# Inner membrane complex protein 1m, putative (PF3D7_1028900), Plasmodium falciparum

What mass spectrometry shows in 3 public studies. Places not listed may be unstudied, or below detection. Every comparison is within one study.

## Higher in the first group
Plasmodium falciparum IGP2 gametocytes in cultured human red blood cells | DPL deletion vs wild type, day 12 | 2.2× (n=4)

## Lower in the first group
asexual blood-stage Plasmodium falciparum 3D7 RBX1-HA DiCre parasites | rapamycin-induced RBX1 knockout vs DMSO, harvested at 44 h | 1.7× (n=5)

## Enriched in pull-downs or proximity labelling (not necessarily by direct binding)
streptavidin pull-downs from Plasmodium falciparum PfPhIL1-BirA-GFP blood-stage parasites vs streptavidin pull-downs from Plasmodium falciparum 3D7 blood-stage parasites | PhIL1-BirA-GFP with biotin vs wild-type 3D7 with biotin | 13× (n=2)